Homo sapiens SMDT1 (Essential MCU regulator, mitochondrial)

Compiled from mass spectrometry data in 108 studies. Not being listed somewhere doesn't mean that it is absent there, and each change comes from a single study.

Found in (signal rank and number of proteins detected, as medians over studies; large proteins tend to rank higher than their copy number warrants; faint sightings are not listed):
PEO1 cells | rank 620 of 6300 (1 study)
bile duct | rank 820 of 4600 (1 study)
OV231 cells | rank 1100 of 7200 (1 study)
liver endothelial cells | rank 1900 of 8400 (1 study)
kidney endothelial cells | rank 2000 of 8500 (1 study)
endothelial colony forming cells | rank 2000 of 8300 (1 study)
jejunal enterocytes | rank 1700 of 6200 (1 study)
skeletal muscle | rank 1100 of 2700 (4 studies, 890 to 1600)
blood outgrowth endothelial cells | rank 2000 of 8300 (1 study)
intestinal organoid monolayers (Homo sapiens with microbial community) | rank 1800 of 6300 (1 study)
skeletal muscle fibers | rank 1400 of 3200 (1 study)
blood platelets | rank 1300 of 2600 (2 studies, 1200 to 1400)
aortic endothelial cells | rank 2500 of 8600 (1 study)
cardiac endothelial cells | rank 2500 of 8400 (1 study)
brain endothelial cells | rank 2500 of 8500 (1 study)
KM12 cells | rank 2400 of 6700 (1 study)
jejunal mucosa | rank 2300 of 6400 (1 study)
SW1463 cells | rank 2900 of 8600 (1 study)
jejunal enteroids | rank 2600 of 6700 (1 study)
fibroblasts | rank 2800 of 7600 (1 study)
lung endothelial cells | rank 3000 of 8500 (1 study)
occipital artery | rank 2100 of 4200 (1 study)
glioma stem cells | rank 2800 of 7000 (1 study)
A431 cells | rank 2200 of 4400 (1 study)
keratinocytes | rank 2200 of 4000 (1 study)
platelets | rank 2200 of 3800 (2 studies, 1700 to 2700)
neutrophils | rank 2500 of 5000 (1 study)
peripheral blood mononuclear cells | rank 3100 of 6600 (1 study)
embryonic stem cells | rank 3300 of 7200 (1 study)
blood neutrophils | rank 2600 of 4400 (4 studies, 1800 to 2600)
PSN1 cells | rank 3700 of 8900 (1 study)
intestinal epithelial cell monolayers | rank 3000 of 5500 (1 study)
craniopharyngioma | rank 2900 of 5300 (1 study)
HUVEC | rank 3900 of 8900 (2 studies, 2500 to 5200)
induced neurons | rank 3600 of 7600 (1 study)
temporal artery | rank 2700 of 4200 (1 study)
induced pluripotent stem cells | rank 3700 of 7800 (4 studies, 3100 to 3900)
HEK293T cells | rank 3900 of 8500 (4 studies, 3000 to 4800)
Calu-3 cells | rank 3600 of 7400 (1 study)
OVCAR-3 cells | rank 4000 of 8700 (2 studies, 1700 to 6300)
ovarian tumor | rank 4100 of 8900 (1 study)
astrocytes (Homo sapiens with Human immunodeficiency virus 1 with Severe acute respiratory syndrome coronavirus 2) | rank 3300 of 5600 (1 study)
MIA PaCa-2 cells | rank 3700 of 6800 (3 studies, 3300 to 4900)
OV81.2 cells | rank 3800 of 7200 (1 study)
astrocytes (Homo sapiens with Severe acute respiratory syndrome coronavirus 2) | rank 3400 of 5600 (1 study)
iPSC-derived neurons | rank 4000 of 7600 (2 studies, 2800 to 5200)
22Rv1 cells | rank 3700 of 6300 (2 studies, 3400 to 4000)
HT-29 cells | rank 4500 of 9400 (2 studies, 3000 to 6100)
H441 cells | rank 4100 of 7700 (2 studies, 4000 to 4200)
Calu-3 cells (Homo sapiens with Severe acute respiratory syndrome coronavirus 2) | rank 4000 of 7400 (1 study)
MDA-MB-231 cells | rank 3900 of 7000 (2 studies, 2900 to 5000)
N/TERT-1 keratinocytes | rank 3900 of 6900 (1 study)
IMR-90 cells | rank 4100 of 7500 (1 study)
enteroids | rank 3800 of 6300 (1 study)
iPSC-derived cardiomyocytes | rank 4500 of 8800 (2 studies, 2000 to 7000)
PC-3 cells | rank 4100 of 7200 (2 studies, 4000 to 4200)
HT-1080 cells | rank 3400 of 5000 (1 study)
breast | rank 4200 of 7300 (1 study)
renal proximal tubular epithelial cells (Homo sapiens with BK polyomavirus) | rank 3900 of 6400 (1 study)
gingival fibroblasts (Homo sapiens with Human alphaherpesvirus 1) | rank 3500 of 5200 (1 study)
HEK293 cells | rank 4300 of 7600 (4 studies)
renal proximal tubular epithelial cells | rank 3900 of 6400 (1 study)
microglia | rank 4200 of 7200 (1 study)
SW480 cells | rank 4400 of 7500 (2 studies, 3400 to 5500)
EOL-1 cells | rank 3900 of 5900 (1 study)
astrocytes | rank 3900 of 5600 (1 study)
HepG2 cells | rank 4700 of 8200 (1 study)
MCF10A cells | rank 4500 of 7300 (4 studies, 3500 to 5000)
HCT116 cells | rank 4300 of 6700 (4 studies, 3200 to 4900)
CD4+ T cells | rank 4700 of 7700 (1 study)
Caco-2 cells | rank 4700 of 7400 (1 study)
NCI-H1975 cells | rank 4900 of 7900 (1 study)
OVCAR-8 cells | rank 4500 of 6600 (1 study)
T-REx-293 cells | rank 5300 of 8900 (1 study)
RKO cells | rank 4800 of 7300 (1 study)
Caco-2 cells (Homo sapiens with Severe acute respiratory syndrome coronavirus 2) | rank 4800 of 7400 (1 study)
thoracic aorta | rank 4700 of 6800 (1 study)
HAP1 cells | rank 5300 of 8500 (3 studies, 3300 to 5800)
TT cells | rank 5500 of 8100 (1 study)
colorectal tumor | rank 6200 of 10000 (1 study)
A549 cells (Homo sapiens with Influenza A virus) | rank 5900 of 8600 (1 study)
LS180 cells | rank 7300 of 11000 (1 study)
MDA-MB-468 cells | rank 7600 of 11000 (1 study)

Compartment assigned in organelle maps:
mitochondrion | NCI-H1568 cells, NCI-H1975 cells
mitochondrial membrane | MCF7 cells
nucleus (UniProt gives mitochondrion) | HEK293 cells

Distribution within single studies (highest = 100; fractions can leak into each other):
biliary tract cancer cell lines 100, thyroid cancer cells 80, upper aerodigestive tract cancer cell lines 76, large intestine cancer cell lines 75, down to haematopoietic and lymphoid cancer cell lines 35
SK-BR-3 cells 100, HCC70 cells 85, HCC1937 cells 83, BT-549 cells 82, down to HCC1569 cells 55
RPMI-7951 cells 100, A375 cells 52, SK-MEL-1 cells 46, SH-4 cells 42, down to SK-MEL-3 cells 13
astrocytes 100, GIN28 cells 38, GIN31 cells 38, GIN8 cells 28
NOMO-1 cells 100, MOLM-16 cells 63, K562 cells 39
fractions of MDA-MB-231 cells: motile vesicles 100, blebbisomes 56, large extracellular vesicles 22

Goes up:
osteogenic induction for 14 days vs growth medium (day 0), mock control cells, in human ASC/TERT1 adipose-derived mesenchymal stem cells carrying an empty vector: 3.4-fold (n=3)
SARS-CoV-2 infection vs mock, in primary human brain astrocytes cultured from healthy cortical tissue: 1.5-fold (n=3)
HIV-1 and SARS-CoV-2 co-infection vs mock, in primary human brain astrocytes cultured from healthy cortical tissue: 1.7-fold (n=3)
adipogenic differentiation (14 days) vs undifferentiated, in human bone marrow-derived mesenchymal stromal cells expanded in culture: 3.3-fold (n=5)
FOXRED1 knockout vs wild type, in human HEK293T cells: 1.7-fold (n=3)
NDUFB10 knockout vs wild type, in human HEK293T cells: 1.5-fold (n=3)
narciclasine (24 h) vs DMSO, in human HMC3 microglial cells: 3.2-fold (n=3)
Torin2 (24 h) vs DMSO, in human HMC3 microglial cells: 3.4-fold (n=3)
replicative senescent vs proliferative, in NP-40-insoluble fraction of human IMR90 lung fibroblasts: 1.9-fold (n=4)
Inflachromene (5 days) vs untreated, in proliferative early-passage human IMR90 lung fibroblasts: 2.6-fold (n=3)
basal-out suspension culture vs Matrigel culture, both in differentiation medium for 6 days, in human jejunal enteroids derived from adult stem cells: 1.6-fold (n=4)
apical-out suspension culture vs Matrigel culture, both in differentiation medium for 6 days, in human jejunal enteroids derived from adult stem cells: 2.2-fold (n=4)
tamoxifen-resistant (TAMR) cells with 4-hydroxytamoxifen vs parental cells in normal medium, in human MCF7 breast cancer cells: 1.8-fold (n=3)
JPH203 vs untreated, in human MIA PaCa-2 pancreatic cancer cells: 1.3-fold (n=3)
100 nM crenolanib vs DMSO control, in human MOLM-14 acute myeloid leukemia cells: 1.3-fold (n=3)
periprosthetic joint infection vs non-infectious arthroplasty failure, in sonicate fluid from arthroplasty components removed at revision surgery from people: 1.6-fold (n=24)
TBXT-inhibiting DARPin D4 vs control DARPin E3_5, both with non-targeting sgRNA, in human UM-Chor1 chordoma cells expressing Cas9: 1.7-fold (n=3)

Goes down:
22Rv1 prostate cancer cells vs benign RWPE-1 cells, both in MEM, in human 22Rv1 prostate cancer cells vs human RWPE-1 benign prostate epithelial cells: 2.4-fold (n=3)
ITM2B knockdown vs control, in migrasomes purified from human 786-O renal carcinoma cells: 1.6-fold (n=3)
IFN-beta deltaS13 10x vs mock, in human A549 lung epithelial cells carrying an ISG15-promoter Renilla reporter (AIR cells): 1.6-fold (n=3)
nsp15 H235A EndoU mutant vs wild-type SARS-CoV-2 (72 h), in human stem cell-derived lung alveolar type II epithelial cells: 2.4-fold (n=3)
5 µM FRB44 vs untreated, in patient-derived GNS166 glioma stem cells cultured as adherent neural stem cell cultures: 1.6-fold (n=4)
iPSC 201B7 vs parental dermal fibroblasts, in human induced pluripotent stem cells 201B7 vs human dermal fibroblasts HDF1388 in culture: 1.5-fold (n=3)
hepatocellular carcinoma vs intrahepatic cholangiocarcinoma on normal liver, in fresh-frozen tumour tissue from patients with liver or bile duct cancers: 2.9-fold (n=6)
LNCaP prostate cancer cells vs benign RWPE-1 cells, both in MEM, in human LNCaP prostate cancer cells vs human RWPE-1 benign prostate epithelial cells: 2.9-fold (n=3)
PC3 prostate cancer cells vs benign RWPE-1 cells, both in MEM, in human PC3 prostate cancer cells vs human RWPE-1 benign prostate epithelial cells: 3.2-fold (n=3)

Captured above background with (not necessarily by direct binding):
Flag-YTHDC1 pull-down vs empty vector pull-down, in anti-FLAG pull-downs from human HEK293T cells: quantified only in YTHDC1 WT (n=3)

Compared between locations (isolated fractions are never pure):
density fraction 7 (mitochondria-enriched EVs) vs fraction 4 (endo-lysosomal-enriched EVs), in extracellular vesicles isolated by density gradient from postmortem brain tissue of individuals with Alzheimer's disease: 6-fold higher (n=8)
nuclear vs cytoplasmic fraction, mock-infected, in Homo sapiens foreskin fibroblasts: 2-fold higher (n=3)
MoVes vs small EVs, in extracellular vesicles from human MDA-MB-231 breast cancer cells: quantified only in MoVes (n=3)